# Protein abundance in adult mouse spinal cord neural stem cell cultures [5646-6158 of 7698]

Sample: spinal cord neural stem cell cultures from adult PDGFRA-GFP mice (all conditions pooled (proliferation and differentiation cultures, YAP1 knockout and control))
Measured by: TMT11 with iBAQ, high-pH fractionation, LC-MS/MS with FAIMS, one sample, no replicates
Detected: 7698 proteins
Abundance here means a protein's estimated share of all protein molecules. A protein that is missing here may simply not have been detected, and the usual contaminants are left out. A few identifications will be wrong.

| Gene name | Abundance (ppm) |
| --- | --- |
| Paat | 2.1 |
| Armcx3 | 2.1 |
| Nfxl1 | 2.1 |
| Stat1 | 2.1 |
| Btbd2 | 2.1 |
| Nsd2 | 2.1 |
| Evl | 2.1 |
| Ankib1 | 2.1 |
| Ddx20 | 2.1 |
| Map3k7 | 2.1 |
| Vrk2 | 2.1 |
| Pradc1 | 2.1 |
| Dcun1d4 | 2.1 |
| Cfap410 | 2.1 |
| Ppfibp2 | 2.1 |
| Serpinb9 | 2.1 |
| Slc30a4 | 2.1 |
| Bms1 | 2.1 |
| Mmp14 | 2.1 |
| Pus7l | 2.1 |
| Zscan21 | 2.1 |
| Synrg | 2.1 |
| Thra | 2.1 |
| Sh3kbp1 | 2.1 |
| Zc3h4 | 2.1 |
| Pask | 2.1 |
| Cfap36 | 2.1 |
| Zrsr2/Zrsr2-ps1 | 2.1 |
| Slc25a13 | 2.1 |
| Qtrt2 | 2.1 |
| Pyroxd1 | 2.1 |
| Pcif1 | 2.1 |
| Chuk | 2.1 |
| Amot | 2.1 |
| Syn1 | 2.1 |
| Atf2 | 2.1 |
| Echdc2 | 2.1 |
| Acy3 | 2.1 |
| Exoc6b | 2.1 |
| Leo1 | 2 |
| Nfkb2 | 2 |
| Grik2 | 2 |
| Dbr1 | 2 |
| Synj2 | 2 |
| Tk2 | 2 |
| Cnn2 | 2 |
| Chadl | 2 |
| Ddx10 | 2 |
| Lipe | 2 |
| Gtf2b | 2 |
| Cbl | 2 |
| Toe1 | 2 |
| Rbm27 | 2 |
| Pex11a | 2 |
| Pkp4 | 2 |
| Rgs20 | 2 |
| Syt7 | 2 |
| Tmub1 | 2 |
| Rfxap | 2 |
| Dicer1 | 2 |
| Prmt6 | 2 |
| Ramp1 | 2 |
| Urb2 | 2 |
| Scd1/Scd3/Scd4 | 2 |
| Nek7 | 2 |
| Orc6 | 2 |
| Wbp4 | 2 |
| Elavl4 | 2 |
| Pigh | 2 |
| Nol4l | 2 |
| Pdp2 | 2 |
| Nav1 | 2 |
| Cdyl | 2 |
| Lrrc14 | 2 |
| Fzd9 | 2 |
| Dph1 | 2 |
| Armc9 | 2 |
| Pxdn | 2 |
| Pagr1a | 2 |
| Tspan5 | 2 |
| Sgo2a | 2 |
| Utp3 | 2 |
| Parp2 | 2 |
| Slc15a4 | 2 |
| Golga1 | 2 |
| Rcbtb2 | 2 |
| Cnot8 | 2 |
| Nol6 | 2 |
| Rad18 | 2 |
| Usp27x/Usp22 | 2 |
| Wdtc1 | 2 |
| Tmf1 | 2 |
| Antkmt | 2 |
| Aebp2 | 2 |
| Lpl | 2 |
| Dus1l | 2 |
| Ddhd1 | 2 |
| Dera | 2 |
| Shroom2 | 2 |
| Fbxl20 | 2 |
| Alg10b | 2 |
| Lipt1 | 2 |
| Taf9b | 2 |
| R3hcc1l | 2 |
| Cdca7l | 2 |
| Dnmbp | 2 |
| Lipt2 | 2 |
| Mtm1 | 2 |
| Epc1 | 2 |
| Morc3 | 1.9 |
| Dalrd3 | 1.9 |
| Brd7 | 1.9 |
| Fkbpl | 1.9 |
| Dus4l | 1.9 |
| Erf | 1.9 |
| Zc3h8 | 1.9 |
| Ndp | 1.9 |
| Ehmt1 | 1.9 |
| Scaf1 | 1.9 |
| Snx21 | 1.9 |
| Med16 | 1.9 |
| Brf1 | 1.9 |
| Snx33 | 1.9 |
| Stk17b | 1.9 |
| Arhgef11 | 1.9 |
| Adam17 | 1.9 |
| Snx7 | 1.9 |
| Nlgn1 | 1.9 |
| Atg101 | 1.9 |
| Zfp808 | 1.9 |
| Mtmr3 | 1.9 |
| Trim27 | 1.9 |
| Clk3 | 1.9 |
| Abcd4 | 1.9 |
| Tonsl | 1.9 |
| Pld2 | 1.9 |
| Slc30a5 | 1.9 |
| Emb | 1.9 |
| Meaf6 | 1.9 |
| Znf668 | 1.9 |
| Znf511 | 1.9 |
| Trim24 | 1.9 |
| Lancl3 | 1.9 |
| Ska3 | 1.9 |
| Ptprs | 1.9 |
| Atrx | 1.9 |
| Stk39 | 1.9 |
| Mrps26 | 1.9 |
| Glipr2 | 1.9 |
| Nectin3 | 1.9 |
| Oscp1 | 1.9 |
| Lmbrd2 | 1.9 |
| Ndc80 | 1.9 |
| Ccnt2 | 1.9 |
| Cenpp | 1.9 |
| Hectd3 | 1.9 |
| Rint1 | 1.9 |
| Pam | 1.9 |
| Cit | 1.9 |
| Tspyl1 | 1.9 |
| Abhd13 | 1.9 |
| Rab30 | 1.9 |
| Atxn1 | 1.9 |
| Clock/Npas2 | 1.9 |
| Azi2 | 1.9 |
| Ski | 1.9 |
| Cdh4 | 1.9 |
| Znf48 | 1.8 |
| Mtg2 | 1.8 |
| Zgpat | 1.8 |
| Ammecr1l | 1.8 |
| Dpagt1 | 1.8 |
| Schip1/Iqcj-Schip1 | 1.8 |
| Cntfr | 1.8 |
| Nufip1 | 1.8 |
| Ehbp1 | 1.8 |
| Des | 1.8 |
| Serpinb1a | 1.8 |
| Ddx28 | 1.8 |
| Cib1 | 1.8 |
| Tbc1d24 | 1.8 |
| Ap3m2 | 1.8 |
| Adgre5 | 1.8 |
| Sidt2 | 1.8 |
| Abcd1 | 1.8 |
| Bltp3a | 1.8 |
| Ascc3 | 1.8 |
| Iqsec2 | 1.8 |
| Med15 | 1.8 |
| Vldlr | 1.8 |
| Rad54l | 1.8 |
| Rrp1b | 1.8 |
| Ccdc91 | 1.8 |
| Msrb2 | 1.8 |
| Xpo6 | 1.8 |
| Rgs7/Rgs6 | 1.8 |
| Maco1 | 1.8 |
| Ndufaf6 | 1.8 |
| Tcp11l1 | 1.8 |
| Trim65 | 1.8 |
| Dhrsx | 1.8 |
| Eef2kmt | 1.8 |
| Cttnbp2 | 1.8 |
| Znf598 | 1.8 |
| Herc1 | 1.8 |
| N4bp2 | 1.8 |
| Col9a3 | 1.8 |
| Clk2 | 1.8 |
| Smg1 | 1.8 |
| Fra10ac1 | 1.8 |
| Tti1 | 1.8 |
| Rhot2 | 1.8 |
| Fzr1 | 1.8 |
| Pex11b | 1.8 |
| Arfgef2 | 1.8 |
| Spry2 | 1.8 |
| Cachd1 | 1.8 |
| Map3k20 | 1.8 |
| Hsd3b7 | 1.8 |
| Q9D9H8 | 1.8 |
| Arap2 | 1.8 |
| Pik3ca | 1.8 |
| Aff4 | 1.8 |
| Cpne6 | 1.8 |
| Zc3h3 | 1.8 |
| Traf3ip1 | 1.8 |
| Capn1 | 1.8 |
| Kat6a | 1.8 |
| Taf4 | 1.8 |
| Helb | 1.7 |
| Ciz1 | 1.7 |
| Nradd | 1.7 |
| Pex26 | 1.7 |
| Rundc3a | 1.7 |
| Srgap1 | 1.7 |
| Prkdc | 1.7 |
| Pnma8b | 1.7 |
| Rbm12b2 | 1.7 |
| Mcur1 | 1.7 |
| Fastkd2 | 1.7 |
| Rapgef1 | 1.7 |
| Kdsr | 1.7 |
| Mphosph6 | 1.7 |
| App | 1.7 |
| Gtpbp6 | 1.7 |
| Kctd12b | 1.7 |
| Rasa2 | 1.7 |
| Pfkfb2 | 1.7 |
| Nol11 | 1.7 |
| Gorab | 1.7 |
| Psmg3 | 1.7 |
| Zfp26 | 1.7 |
| Dcbld2 | 1.7 |
| Znf532 | 1.7 |
| Dph6 | 1.7 |
| Fbxl8 | 1.7 |
| Mef2d | 1.7 |
| Cic | 1.7 |
| Pan3 | 1.7 |
| Scaper | 1.7 |
| Magi2 | 1.7 |
| Prrc2b | 1.7 |
| Ss18 | 1.7 |
| Smox | 1.7 |
| Trnau1ap | 1.7 |
| Zfp871 | 1.7 |
| Mlycd | 1.7 |
| Gtf3a | 1.7 |
| Gpx7 | 1.7 |
| Hycc1 | 1.7 |
| Leng8 | 1.7 |
| Acot8 | 1.7 |
| Tmco3 | 1.7 |
| Elapor2 | 1.7 |
| Telo2 | 1.7 |
| Mgme1 | 1.7 |
| Nrbf2 | 1.7 |
| Ripor1 | 1.7 |
| Usp48 | 1.7 |
| Trim32 | 1.7 |
| Fem1c | 1.7 |
| Dipk2a | 1.7 |
| Ahnak2 | 1.7 |
| Luzp1 | 1.7 |
| Syne2 | 1.7 |
| Rfx4 | 1.7 |
| Pcmtd2 | 1.7 |
| Ago1 | 1.7 |
| Setd1a | 1.7 |
| Kctd18 | 1.7 |
| Elp5 | 1.7 |
| Ahctf1 | 1.7 |
| Ppcdc | 1.7 |
| Rbl1 | 1.7 |
| Proser1 | 1.7 |
| Arhgap31 | 1.7 |
| Kif3c | 1.7 |
| Kbtbd2 | 1.7 |
| Dock11 | 1.7 |
| Traf2 | 1.7 |
| Otud4 | 1.7 |
| Zscan22 | 1.7 |
| Kank4 | 1.7 |
| Fancl | 1.7 |
| Eral1 | 1.7 |
| Lrch4 | 1.7 |
| Incenp | 1.7 |
| Fhod1 | 1.7 |
| Pxk | 1.7 |
| Tlk2 | 1.7 |
| Mcm3ap | 1.6 |
| Katnb1 | 1.6 |
| Apba2 | 1.6 |
| Adat2 | 1.6 |
| Stk38l | 1.6 |
| Tmem192 | 1.6 |
| Dgat1 | 1.6 |
| Ndn | 1.6 |
| Rb1 | 1.6 |
| Znf22 | 1.6 |
| Actmap | 1.6 |
| Met | 1.6 |
| Bckdk | 1.6 |
| Tbp/Tbpl2 | 1.6 |
| Ttf2 | 1.6 |
| Mib1 | 1.6 |
| Sp4 | 1.6 |
| Gmeb1 | 1.6 |
| Smg7 | 1.6 |
| Rab26 | 1.6 |
| Sike1 | 1.6 |
| Shprh | 1.6 |
| Mpdz | 1.6 |
| Slu7 | 1.6 |
| Tarbp1 | 1.6 |
| Ybx3 | 1.6 |
| Lrrcc1 | 1.6 |
| Msantd2 | 1.6 |
| Cdca8 | 1.6 |
| Slc25a32 | 1.6 |
| Myo10 | 1.6 |
| Tmem41a | 1.6 |
| Smpdl3a | 1.6 |
| Ikzf5 | 1.6 |
| Mapk10 | 1.6 |
| Tmem62 | 1.6 |
| Nsmce4a | 1.6 |
| Sez6l | 1.6 |
| Gabrg1/Gabrg2 | 1.6 |
| Dusp6 | 1.6 |
| Dcp2 | 1.6 |
| Fzd7 | 1.6 |
| Rbms1/Rbms3 | 1.6 |
| Tmem53 | 1.6 |
| Txndc16 | 1.6 |
| Akap9 | 1.6 |
| Gpr161 | 1.6 |
| Bod1l | 1.6 |
| Zzef1 | 1.6 |
| Chd7 | 1.6 |
| C1ql1 | 1.6 |
| Nfic | 1.6 |
| Dgcr8 | 1.6 |
| Klf12 | 1.6 |
| Top2a | 1.6 |
| Skap2 | 1.6 |
| Firrm | 1.6 |
| Exoc6 | 1.6 |
| Akap12 | 1.6 |
| Timp3 | 1.6 |
| Dvl1 | 1.6 |
| Med12 | 1.6 |
| Jagn1 | 1.6 |
| Wipf2 | 1.6 |
| Osgepl1 | 1.6 |
| Pias2 | 1.6 |
| Dcaf11 | 1.6 |
| Phldb2 | 1.6 |
| Slc23a2 | 1.6 |
| Pip4p1 | 1.6 |
| Nacc2 | 1.6 |
| Phf20l1 | 1.6 |
| Spred1 | 1.6 |
| Mocs2 | 1.6 |
| Q3TQI7 | 1.6 |
| Slc25a53 | 1.6 |
| Alkbh3 | 1.6 |
| Bach1 | 1.6 |
| Myh11 | 1.6 |
| Ilvbl | 1.6 |
| Hrc | 1.6 |
| Atf7ip | 1.6 |
| Cstpp1 | 1.6 |
| Nudt12 | 1.6 |
| Gpalpp1 | 1.6 |
| Sap130 | 1.6 |
| Chek2 | 1.6 |
| Tle3 | 1.6 |
| Grn | 1.5 |
| Ttc21b | 1.5 |
| Lrrc1 | 1.5 |
| Yrdc | 1.5 |
| Inka2 | 1.5 |
| Fem1aa/Fem1al | 1.5 |
| Zfp9 | 1.5 |
| Rnf220 | 1.5 |
| Cyp2j6 | 1.5 |
| Rcn3 | 1.5 |
| Agap2 | 1.5 |
| Selenof | 1.5 |
| Mgat5 | 1.5 |
| Dnttip1 | 1.5 |
| Usp36 | 1.5 |
| Gramd1a | 1.5 |
| Cbx2 | 1.5 |
| Tti2 | 1.5 |
| Ubr3 | 1.5 |
| Neto2 | 1.5 |
| Oma1 | 1.5 |
| Ror2 | 1.5 |
| Mtrf1l | 1.5 |
| Rbm45 | 1.5 |
| Ptprf | 1.5 |
| Utp14a | 1.5 |
| Gcat | 1.5 |
| Dpy19l4 | 1.5 |
| Pcbp3 | 1.5 |
| Hoxc10 | 1.5 |
| Nhlrc3 | 1.5 |
| Trim62 | 1.5 |
| Ulk1 | 1.5 |
| Ctsf | 1.5 |
| Mblac2 | 1.5 |
| Zfp105 | 1.5 |
| Neu1 | 1.5 |
| Lama5 | 1.5 |
| Arhgap32 | 1.5 |
| Q5XFZ0 | 1.5 |
| Zhx1 | 1.5 |
| Rasal1 | 1.5 |
| Pla2g4a | 1.5 |
| Scrn3 | 1.5 |
| Ccdc88c | 1.5 |
| Trim3 | 1.5 |
| Crtc1 | 1.5 |
| Emsy | 1.5 |
| Cbll1 | 1.5 |
| Tax1bp1 | 1.5 |
| Tgif2 | 1.5 |
| Hira | 1.5 |
| Tdrd3 | 1.5 |
| Reps2 | 1.5 |
| Znf428 | 1.5 |
| Ptprj | 1.5 |
| Entpd4 | 1.5 |
| Ngrn | 1.5 |
| Slc25a26 | 1.5 |
| Sall1 | 1.5 |
| Gdap2 | 1.5 |
| Ormdl1 | 1.5 |
| Sphk2 | 1.5 |
| Taok3 | 1.5 |
| Crybg3 | 1.5 |
| Custos | 1.5 |
| Rnd2 | 1.5 |
| Mbtd1 | 1.5 |
| Nbea | 1.5 |
| Caskin1 | 1.5 |
| Zfp84 | 1.5 |
| Plxnb3 | 1.5 |
| Znf746 | 1.5 |
| Polr2c | 1.5 |
| Ing3 | 1.5 |
| Gzf1 | 1.5 |
| Utp4 | 1.5 |
| Mlx | 1.5 |
| Crppa | 1.5 |
| Grid1 | 1.4 |
| Asap1 | 1.4 |
| Adgrb3 | 1.4 |
| Wnk2 | 1.4 |
| Hspb1 | 1.4 |
| Cactin | 1.4 |
| Renbp | 1.4 |
| Hsf1 | 1.4 |
| Mid1 | 1.4 |
| Mlst8 | 1.4 |
| Zcchc17 | 1.4 |
| Ctso | 1.4 |
| Rab11fip2 | 1.4 |
| Wdr45 | 1.4 |
| Tspan7 | 1.4 |
| Vma12 | 1.4 |
| Cplx2/Cplx1 | 1.4 |
| Cth | 1.4 |
| Aurka | 1.4 |
| Tmem129 | 1.4 |
| Paqr8 | 1.4 |
| Hrh1 | 1.4 |
| 2310061I04Rik | 1.4 |
| Tlcd1 | 1.4 |
| Sirt7 | 1.4 |
| Selenon | 1.4 |
| Slc4a10 | 1.4 |
| Rcan1 | 1.4 |
| Cdk10 | 1.4 |
| Zbed4 | 1.4 |
| Rnf123 | 1.4 |
| Atp11c | 1.4 |
| Chtf18 | 1.4 |
| Tmem59 | 1.4 |
| Spag5 | 1.4 |
| Usp28 | 1.4 |